# Homo sapiens ANK3 Ankyrin-3 (entries 1 to 211 of 635)

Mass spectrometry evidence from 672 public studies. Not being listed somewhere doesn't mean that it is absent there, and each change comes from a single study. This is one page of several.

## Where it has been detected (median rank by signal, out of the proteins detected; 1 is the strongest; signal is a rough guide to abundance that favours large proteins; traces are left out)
iPSC-derived neural cells	#85 of 8300 (1 study)
valve interstitial cells	#240 of 7600 (1 study)
kidney tubulointerstitium	#240 of 6800 (1 study)
LNCaP AI cells	#240 of 6700 (1 study)
stem cell-derived cardiomyocyte aggregates	#240 of 4000 (1 study)
cancer cell lines	#330 of 7300 (1 study)
iPSC-derived neuronal cells	#340 of 7600 (1 study)
nasal mucosa	#280 of 4000 (1 study)
iPSC-derived retinal pigment epithelium	#440 of 7600 (1 study)
premotor cortex	#350 of 3700 (1 study)
right atrium	#440 of 5200 (2 studies, 280 to 600)
prefrontal cortex	#440 of 4900 (2 studies, 160 to 710)
iPSC-derived podocytes	#380 of 3400 (1 study)
JJN-3 cells	#600 of 8400 (1 study)
LNCaP cells	#480 of 5000 (8 studies, middle half 330 to 940)
mammary xenograft tumor (Homo sapiens with Mus musculus)	#610 of 8100 (1 study)
temporal lobe	#450 of 3800 (1 study)
UMRC-2 cells	#380 of 2400 (1 study)
honeycomb cyst airway	#480 of 3500 (1 study)
small airway	#420 of 2600 (1 study)
iPSC-derived cardioids	#560 of 4600 (1 study)
sputum	#380 of 2000 (1 study)
cultured breast cell line	#710 of 6900 (1 study)
heart left ventricle	#480 of 3100 (5 studies, 240 to 880)
MCF7-TR cells	#320 of 1300 (1 study)
motor cortex	#490 of 3000 (1 study)
dentate gyrus	#630 of 4900 (1 study)
nasal epithelium ALI culture	#600 of 4300 (1 study)
frontal cortex	#560 of 3700 (5 studies, 170 to 1800)
Capan-2 cells	#660 of 4900 (1 study)
anterior lens capsule	#710 of 5500 (1 study)
left atrium	#700 of 5300 (1 study)
tumor	#760 of 6200 (1 study)
HPAF-II cells	#690 of 4900 (1 study)
nasal epithelium ALI culture (Homo sapiens with Severe acute respiratory syndrome coronavirus 2)	#640 of 4300 (1 study)
MDA-MB-468 cells	#780 of 6200 (4 studies, 680 to 1800)
left ventricle	#710 of 5000 (5 studies, 490 to 1300)
parietal cortex	#620 of 3700 (1 study)
lentoid bodies	#960 of 8700 (1 study)
kidney	#630 of 3400 (6 studies, 170 to 930)
hippocampus	#700 of 4100 (4 studies, 250 to 1100)
induced hepatocytes	#850 of 5900 (1 study)
MCF7 and T47D cells	#960 of 7400 (1 study)
urothelial cells	#990 of 7500 (1 study)
temporal cortex	#790 of 4800 (2 studies, 760 to 830)
urothelial cells (Homo sapiens with BK polyomavirus)	#990 of 7500 (1 study)
hippocampal graft (Homo sapiens with Mus musculus)	#1000 of 7600 (1 study)
vestibular schwannoma	#270 of 530 (1 study)
occipital cortex	#730 of 3800 (1 study)
BT-20 cells	#1100 of 8100 (1 study)
DKFZ-BT40 cells	#920 of 5600 (1 study)
colon cancer cells	#970 of 6100 (1 study)
retinal pigment epithelium	#1100 of 7100 (1 study)
cerebellum	#770 of 3700 (5 studies, 110 to 1100)
brain	#860 of 4700 (5 studies, 540 to 3700)
white matter	#640 of 2600 (5 studies, 180 to 1300)
left atrial appendage	#590 of 2200 (1 study)
OCI-Ly1 cells	#1100 of 7900 (1 study)
iPSC-derived cardiac cells	#1100 of 6800 (1 study)
pluripotent stem cell-derived neurons	#830 of 4100 (1 study)
exocrine pancreas parenchyma	#1000 of 5900 (1 study)
BT-474 cells	#1000 of 5800 (4 studies, 550 to 1900)
organotypic epidermis	#1100 of 6700 (1 study)
RT-112 cells	#690 of 2600 (1 study)
GP2d cells	#1100 of 6200 (1 study)
SU.86.86 cells	#1200 of 7900 (1 study)
iPSC-derived cardiomyocytes	#960 of 4600 (8 studies, middle half 330 to 1600)
hepatic progenitor cells	#830 of 3400 (1 study)
KM12L4a cells	#1100 of 5600 (1 study)
OE33 cells	#900 of 3700 (1 study)
LS180 cells	#1600 of 11000 (1 study)
VCaP cells	#1200 of 6300 (2 studies, 570 to 1800)
interventricular septum	#1100 of 5400 (1 study)
trophectoderm-like cells	#1400 of 8600 (1 study)
cerebellar cortex	#580 of 1500 (1 study)
kidney tubules	#1100 of 5000 (1 study)
cerebral cortex	#1100 of 5500 (5 studies, 450 to 1200)
kidney cortex	#1100 of 4600 (2 studies, 180 to 1900)
D283 Med cells	#1500 of 9600 (1 study)
SNU-C5 cells (Homo sapiens with Escherichia coli)	#1500 of 9100 (1 study)
prostate tumor xenograft	#620 of 1500 (1 study)
SK-BR-3 cells	#1200 of 5700 (2 studies, 860 to 1500)
cardiac organoids	#1200 of 5200 (2 studies, 990 to 1300)
retina	#1000 of 4100 (2 studies, 770 to 1300)
right ventricle myocardium	#840 of 2600 (1 study)
liver sinusoidal endothelial cells	#1300 of 6800 (1 study)
cortical organoids	#1200 of 4900 (3 studies, 690 to 1700)
SNU-C5 cells	#1500 of 8000 (1 study)
skin tumor	#1300 of 6500 (1 study)
heart	#1100 of 4200 (3 studies, 250 to 1200)
Purkinje cells	#980 of 3400 (1 study)
sensorimotor cortex	#960 of 3200 (1 study)
TT cells	#1500 of 8100 (1 study)
high-grade glioma	#1200 of 4600 (1 study)
foreskin fibroblasts	#1600 of 9000 (1 study)
hepatic stellate cells	#1400 of 6400 (1 study)
CA1 region of hippocampus	#1300 of 5300 (1 study)
alveolar type 2 epithelial cells	#880 of 2600 (1 study)
cardiac microtissue	#1000 of 3300 (1 study)
medulla oblongata	#940 of 2900 (1 study)
tubulointerstitium	#630 of 1300 (1 study)
HEK293T cells (Homo sapiens with Severe acute respiratory syndrome coronavirus 2)	#1300 of 5200 (1 study)
middle temporal gyrus	#1000 of 3200 (1 study)
embryonic stem cells	#1500 of 7200 (5 studies, 680 to 3800)
pancreatic stroma	#1300 of 5300 (1 study)
lens	#560 of 980 (1 study)
ovarian clear cell carcinoma cells	#1400 of 6100 (1 study)
induced neurons	#1500 of 6700 (4 studies, 820 to 3100)
soleus muscle	#1200 of 4700 (2 studies, 1000 to 1500)
coronary artery smooth muscle cells	#1100 of 3600 (2 studies, 1000 to 1200)
osteoblasts	#1600 of 7100 (1 study)
ileal surface epithelium	#600 of 1100 (1 study)
kidney organoids	#1200 of 3800 (2 studies, 940 to 1400)
ABC-1 cells	#1100 of 3300 (1 study)
hESC-derived organoids	#1600 of 7200 (1 study)
Caco-2 cells (Homo sapiens with Severe acute respiratory syndrome coronavirus 2)	#1300 of 5100 (4 studies, 590 to 1500)
epithelium overlying fibroblastic foci	#950 of 2500 (1 study)
pancreatic neuroendocrine neoplasm	#1600 of 7000 (1 study)
esophagus	#1300 of 4600 (4 studies, 750 to 3600)
iPSC-derived cortical neurons	#1400 of 5500 (2 studies, 180 to 2700)
intestinal organoid monolayers (Homo sapiens with microbial community)	#1600 of 6300 (1 study)
pheochromocytoma cells	#1200 of 3600 (1 study)
skeletal muscle	#1000 of 2600 (12 studies, middle half 770 to 1200)
epidermis	#970 of 2400 (2 studies, 900 to 1000)
myocardium	#1100 of 2800 (1 study)
left ventricle myocardium	#1100 of 2700 (2 studies, 990 to 1100)
substantia nigra	#1400 of 4800 (3 studies, 670 to 1500)
QH cells	#1200 of 3500 (1 study)
H1792 cells	#1100 of 2900 (1 study)
dorsolateral prefrontal cortex	#1100 of 2800 (1 study)
Caco-2 cells	#1400 of 4900 (6 studies, 400 to 2300)
exocrine pancreas	#1600 of 5800 (2 studies)
BxPC-3 cells	#1200 of 3400 (2 studies)
pancreas	#1400 of 4500 (5 studies, 980 to 1700)
thyroid	#920 of 1900 (1 study)
ChiPS4 cells	#1300 of 3900 (1 study)
midbrain organoids	#1400 of 4400 (2 studies, 1300 to 1500)
Ishikawa cells	#1600 of 5400 (2 studies, 1100 to 2000)
colorectal cancer organoids	#1700 of 6200 (3 studies, 1600 to 2800)
embryoid bodies	#1800 of 7200 (1 study)
osteosarcoma cells	#1800 of 7100 (1 study)
naive T cells	#1600 of 5400 (1 study)
amygdala	#900 of 1700 (1 study)
hepatocyte-like cells	#1300 of 3300 (1 study)
induced pluripotent stem cells	#1900 of 7500 (16 studies, middle half 1400 to 2800)
Calu-3 cells (Homo sapiens with Severe acute respiratory syndrome coronavirus 2)	#1900 of 7400 (3 studies, 1600 to 3800)
glioblastoma tumor	#1300 of 3100 (1 study)
prostate cancer organoids	#1900 of 7100 (1 study)
bile	#1000 of 2000 (2 studies, 780 to 1200)
air-liquid interface bronchial epithelial cultures (Homo sapiens with Rhinovirus C)	#990 of 1900 (1 study)
head and neck squamous cell carcinoma tumor	#2200 of 9200 (1 study)
KYSE-270 cells	#2100 of 8300 (1 study)
colon	#1500 of 4300 (4 studies, 1300 to 2000)
right atrial appendage	#1500 of 3900 (1 study)
muscle-tendon tissue	#1300 of 3000 (1 study)
MD55A3 cells	#2100 of 7700 (1 study)
thyroid gland	#1500 of 4100 (2 studies, 1200 to 1800)
type 1 skeletal muscle fibers	#1000 of 1900 (1 study)
KGN cells	#1600 of 4600 (2 studies, 960 to 2200)
Flp-In T-REx 293 cells	#2200 of 8300 (1 study)
neural stem cells	#2200 of 8400 (2 studies, 1900 to 2500)
colon goblet cells	#2000 of 6800 (1 study)
SK-N-BE(2) cells (Homo sapiens with Human alphaherpesvirus 3)	#1800 of 5600 (1 study)
entorhinal cortex	#1700 of 4800 (1 study)
BT40 cells	#1700 of 4600 (1 study)
KM12 cells	#1800 of 5500 (2 studies, 1100 to 2500)
HPAC cells	#1900 of 6100 (1 study)
keratinocytes	#1600 of 4000 (2 studies, 1100 to 2000)
prostate cancer cells	#1100 of 2000 (3 studies, 730 to 2400)
SK-MEL-239 cells	#1700 of 4700 (1 study)
epidermis of skin equivalent	#1500 of 3700 (1 study)
luminal progenitor cells	#1900 of 5800 (1 study)
craniopharyngioma	#1500 of 3600 (1 study)
bone marrow mesenchymal stem cells	#2100 of 7100 (1 study)
enteroids	#2000 of 6300 (1 study)
brainstem	#1600 of 4000 (1 study)
iPSC-derived neurons	#2100 of 6800 (6 studies, 300 to 4100)
T47D cells	#2000 of 5700 (4 studies, 1100 to 2900)
COR-L24 cells	#2400 of 8500 (1 study)
iPS cells	#1600 of 3800 (4 studies, 1400 to 2000)
NCI-H1568 cells	#2200 of 7200 (1 study)
memory T cells	#1900 of 5500 (1 study)
iris	#1400 of 2800 (1 study)
placental villi (Homo sapiens with Zika virus)	#1500 of 3200 (1 study)
Hep3B2.1-7 cells	#2200 of 6600 (1 study)
pancreatic islets	#1800 of 4700 (3 studies, 840 to 2900)
ovarian carcinoma	#1800 of 4400 (1 study)
pancreatic tumor epithelium	#1500 of 3200 (1 study)
choroid plexus organoids	#2200 of 6300 (1 study)
myoblasts (Homo sapiens with Zika virus)	#1600 of 3300 (1 study)
colon mucosa	#1700 of 3700 (4 studies, 1600 to 1900)
skeletal muscle fibers	#1400 of 2400 (3 studies, 790 to 1400)
HT-29 cells	#2600 of 9100 (3 studies, 1600 to 3600)
lung	#1900 of 4700 (5 studies, 550 to 3400)
SCaBER cells	#2000 of 5400 (1 study)
pancreatic duct-like organoids	#2000 of 5200 (2 studies, 1800 to 2200)
colon organoids	#2000 of 5400 (2 studies, 1200 to 2900)
articular chondrocytes	#2400 of 7200 (1 study)
DKFZ-BT66 cells	#2100 of 5700 (1 study)
cerebral organoids	#2200 of 6100 (7 studies, 530 to 2500)
MCF10A cells	#2300 of 6800 (6 studies, 490 to 3400)
ovarian tumor	#2400 of 7300 (3 studies, 1500 to 2500)
kidney tubular epithelial cells	#2700 of 9200 (1 study)
placental villi	#1600 of 3200 (1 study)
myoblasts	#1700 of 3400 (1 study)
anus	#1500 of 2600 (1 study)
patient-derived glioblastoma cells	#1800 of 4100 (1 study)
type 2 skeletal muscle fibers	#1300 of 1900 (1 study)
gastric cancer cell lines	#2500 of 7500 (1 study)
N/TERT-1 keratinocytes	#2400 of 6900 (1 study)
bronchial epithelial cells	#2000 of 4600 (2 studies, 1800 to 2200)